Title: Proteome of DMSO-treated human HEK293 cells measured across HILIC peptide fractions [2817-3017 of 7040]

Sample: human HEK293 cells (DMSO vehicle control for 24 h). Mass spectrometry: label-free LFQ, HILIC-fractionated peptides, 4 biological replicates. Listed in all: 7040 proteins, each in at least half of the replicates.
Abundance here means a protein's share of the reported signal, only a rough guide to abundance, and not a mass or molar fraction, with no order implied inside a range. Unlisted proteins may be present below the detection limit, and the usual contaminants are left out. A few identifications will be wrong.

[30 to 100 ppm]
symbol	protein name
AAMDC	Mth938 domain-containing protein
AASS	Alpha-aminoadipic semialdehyde synthase, mitochondrial
ACSF2	Medium-chain acyl-CoA ligase ACSF2, mitochondrial
ACTR8	Actin-related protein 8
AFF4	AF4/FMR2 family member 4
AGO2	Protein argonaute-2
AKAP17A	A-kinase anchor protein 17A
ALDH3A2	Aldehyde dehydrogenase family 3 member A2
ALG1	Chitobiosyldiphosphodolichol beta-mannosyltransferase
ANGEL2	Protein angel homolog 2
ANKRD28	Serine/threonine-protein phosphatase 6 regulatory ankyrin repeat subunit A
ARHGAP8	Rho GTPase-activating protein 8
ARID1A	AT-rich interactive domain-containing protein 1A
ARPC1A	Actin-related protein 2/3 complex subunit 1A
ATG3	Ubiquitin-like-conjugating enzyme ATG3
ATP1B1	Sodium/potassium-transporting ATPase subunit beta-1
ATRX	Transcriptional regulator ATRX
BACC1	BPTF-associated chromatin complex component 1
BCKDK	Branched-chain alpha-ketoacid dehydrogenase kinase
BRD4	Bromodomain-containing protein 4
BRK1	Protein BRICK1
C12orf57	Protein C10
C17orf75	Protein Njmu-R1
CDK11B	Cyclin-dependent kinase 11B
CHAC2	Glutathione-specific gamma-glutamylcyclotransferase 2
CHMP4A	Charged multivesicular body protein 4a
CMTR1	Cap-specific mRNA (nucleoside-2'-O-)-methyltransferase 1
COA4	Cytochrome c oxidase assembly factor 4 homolog, mitochondrial
CPS1	Carbamoyl-phosphate synthase [ammonia], mitochondrial
CSNK1E	Casein kinase I isoform epsilon
CTSA	Lysosomal protective protein
CWC27	Spliceosome-associated protein CWC27 homolog
DCP1A	mRNA-decapping enzyme 1A
DCTN6	Dynactin subunit 6
DDX49	Probable ATP-dependent RNA helicase DDX49
DNAJC10	DnaJ homolog subfamily C member 10
ELOVL1	Very long chain fatty acid elongase 1
EMC7	Endoplasmic reticulum membrane protein complex subunit 7
ERGIC1	Endoplasmic reticulum-Golgi intermediate compartment protein 1
ETFDH	Electron transfer flavoprotein-ubiquinone oxidoreductase, mitochondrial
EXOC3	Exocyst complex component 3
FAM98A	Protein FAM98A
FNDC3B	Fibronectin type III domain-containing protein 3B
FOXC1	Forkhead box protein C1
GABARAP	Gamma-aminobutyric acid receptor-associated protein
GBA1	Lysosomal acid glucosylceramidase
GCDH	Glutaryl-CoA dehydrogenase, mitochondrial
GIGYF1	GRB10-interacting GYF protein 1
GLA	Alpha-galactosidase A
GLTP	Glycolipid transfer protein
GOLGB1	Golgin subfamily B member 1
GOLIM4	Golgi integral membrane protein 4
GOLT1B	Vesicle transport protein GOT1B
GTPBP1	GTP-binding protein 1
GTSE1	G2 and S phase-expressed protein 1
H2BC13	Histone H2B type 1-L
HACL1	2-hydroxyacyl-CoA lyase 1
HDDC3	Guanosine-3',5'-bis(diphosphate) 3'-pyrophosphohydrolase MESH1
HOOK3	Protein Hook homolog 3
IKBKB	Inhibitor of nuclear factor kappa-B kinase subunit beta
IPO8	Importin-8
KIF15	Kinesin-like protein KIF15
KIF2C	Kinesin-like protein KIF2C
LANCL1	Glutathione S-transferase LANCL1
LEMD2	LEM domain-containing protein 2
LENG8	Leukocyte receptor cluster member 8
LEO1	RNA polymerase-associated protein LEO1
LIN28B	Protein lin-28 homolog B
LSM14A	Protein LSM14 homolog A
MAN2B1	Lysosomal alpha-mannosidase
MAP2K7	Dual specificity mitogen-activated protein kinase kinase 7
MAP7D1	MAP7 domain-containing protein 1
MAP7D3	MAP7 domain-containing protein 3
MED24	Mediator of RNA polymerase II transcription subunit 24
METTL13	eEF1A lysine and N-terminal methyltransferase
MINPP1	Multiple inositol polyphosphate phosphatase 1
MPHOSPH6	M-phase phosphoprotein 6
MPHOSPH8	M-phase phosphoprotein 8
MPP7	MAGUK p55 subfamily member 7
MRPL18	Large ribosomal subunit protein uL18m
MRPL21	Large ribosomal subunit protein bL21m
MRPL30	Large ribosomal subunit protein uL30m
MRPL43	Large ribosomal subunit protein mL43
MRPL55	Large ribosomal subunit protein mL55
MRPS10	Small ribosomal subunit protein uS10m
MRPS24	Small ribosomal subunit protein uS3m
MRPS33	Small ribosomal subunit protein mS33
MSTO1	Protein misato homolog 1
MT-ATP6	ATP synthase F(0) complex subunit a
MTG1	Mitochondrial ribosome-associated GTPase 1
MYCBP2	E3 ubiquitin-protein ligase MYCBP2
NBN	Nibrin
NCBP2	Nuclear cap-binding protein subunit 2
NDUFAF1	Complex I intermediate-associated protein 30, mitochondrial
NF1	Neurofibromin
NFIA	Nuclear factor 1 A-type
NFS1	Cysteine desulfurase
NFU1	NFU1 iron-sulfur cluster scaffold homolog, mitochondrial
NHEJ1	Non-homologous end-joining factor 1
NKAP	NF-kappa-B-activating protein
NLE1	Notchless protein homolog 1
NME3	Nucleoside diphosphate kinase 3
NSMCE3	Non-structural maintenance of chromosomes element 3 homolog
NT5C3A	Cytosolic 5'-nucleotidase 3A
NUCB1	Nucleobindin-1
NUDT16L1	Tudor-interacting repair regulator protein
OCRL	Inositol polyphosphate 5-phosphatase OCRL
OTUD6B	Deubiquitinase OTUD6B
PAF1	RNA polymerase II-associated factor 1 homolog
PAM16	Mitochondrial import inner membrane translocase subunit TIM16
PAPSS2	Bifunctional 3'-phosphoadenosine 5'-phosphosulfate synthase 2
PAXBP1	PAX3- and PAX7-binding protein 1
PEF1	Peflin
PEX5	Peroxisomal targeting signal 1 receptor
PHRF1	PHD and RING finger domain-containing protein 1
PI4KA	Phosphatidylinositol 4-kinase alpha
PIGK	GPI-anchor transamidase
PLPBP	Pyridoxal phosphate homeostasis protein
POLB	DNA polymerase beta
POLR2G	DNA-directed RNA polymerase II subunit RPB7
POU2F1	POU domain, class 2, transcription factor 1
PPM1F	Protein phosphatase 1F
PRAF2	PRA1 family protein 2
PRCC	Proline-rich protein PRCC
PREPL	Prolyl endopeptidase-like
PRKCI	Protein kinase C iota type
PSMD5	26S proteasome non-ATPase regulatory subunit 5
PURB	Transcriptional regulator protein Pur-beta
PYCR1	Pyrroline-5-carboxylate reductase 1, mitochondrial
QNG1	Queuosine 5'-phosphate N-glycosylase/hydrolase
RAB5A	Ras-related protein Rab-5A
RABL6	Rab-like protein 6
RACGAP1	Rac GTPase-activating protein 1
RALA	Ras-related protein Ral-A
RBBP6	E3 ubiquitin-protein ligase RBBP6
RBM15B	Putative RNA-binding protein 15B
RBM42	RNA-binding protein 42
RBMS1	RNA-binding motif, single-stranded-interacting protein 1
RGPD3	RanBP2-like and GRIP domain-containing protein 3
RHOT1	Mitochondrial Rho GTPase 1
RIOK1	Serine/threonine-protein kinase RIO1
RIOK2	Serine/threonine-protein kinase RIO2
RNASET2	Ribonuclease T2
RPAP1	RNA polymerase II-associated protein 1
RWDD1	RWD domain-containing protein 1
SBF1	Myotubularin-related protein 5
SBNO1	Protein strawberry notch homolog 1
SCML2	Sex comb on midleg-like protein 2
SCO2	Protein SCO2 homolog, mitochondrial
SCPEP1	Retinoid-inducible serine carboxypeptidase
SDAD1	Protein SDA1 homolog
SDK1	Protein sidekick-1
SEC16A	Protein transport protein Sec16A
SEC23A	Protein transport protein Sec23A
SEC62	Translocation protein SEC62
SH3BP1	SH3 domain-binding protein 1
SHMT1	Serine hydroxymethyltransferase, cytosolic
SLC7A1	High affinity cationic amino acid transporter 1
SMN1	Survival motor neuron protein
SP1	Transcription factor Sp1
SQSTM1	Sequestosome-1
STAM	Signal transducing adapter molecule 1
STK3	Serine/threonine-protein kinase 3
STRN4	Striatin-4
STXBP2	Syntaxin-binding protein 2
SUMF2	Inactive C-alpha-formylglycine-generating enzyme 2
SUZ12	Polycomb protein SUZ12
SYPL1	Synaptophysin-like protein 1
TACC2	Transforming acidic coiled-coil-containing protein 2
TAF10	Transcription initiation factor TFIID subunit 10
TAOK1	Serine/threonine-protein kinase TAO1
TARS2	Threonine--tRNA ligase, mitochondrial
TCF20	Transcription factor 20
TEFM	Transcription elongation factor, mitochondrial
TIA1	Cytotoxic granule associated RNA binding protein TIA1
TJP2	Tight junction protein 2
TMEM102	Transmembrane protein 102
TNRC6C	Trinucleotide repeat-containing gene 6C protein
TRMT1L	tRNA (guanine(27)-N(2))-dimethyltransferase
TRMT2A	tRNA (uracil-5-)-methyltransferase homolog A
TTC19	Tetratricopeptide repeat protein 19, mitochondrial
TTC9C	Tetratricopeptide repeat protein 9C
TUBB3	Tubulin beta-3 chain
UBE2C	Ubiquitin-conjugating enzyme E2 C
UBR5	E3 ubiquitin-protein ligase UBR5
UNC119B	Protein unc-119 homolog B
UQCR10	Cytochrome b-c1 complex subunit 9
USP24	Ubiquitin carboxyl-terminal hydrolase 24
UTP4	U3 small nucleolar RNA-associated protein 4 homolog
VPS72	Vacuolar protein sorting-associated protein 72 homolog
WASF2	Actin-binding protein WASF2
WASHC2A	WASH complex subunit 2A
WDR26	WD repeat-containing protein 26
WDR46	WD repeat-containing protein 46
WTAP	Pre-mRNA-splicing regulator WTAP
WWOX	WW domain-containing oxidoreductase
YEATS4	YEATS domain-containing protein 4
YTHDC2	3'-5' RNA helicase YTHDC2
ZNF444	Zinc finger protein 444
ZNF622	Cytoplasmic 60S subunit biogenesis factor ZNF622
ZNRD2	Protein ZNRD2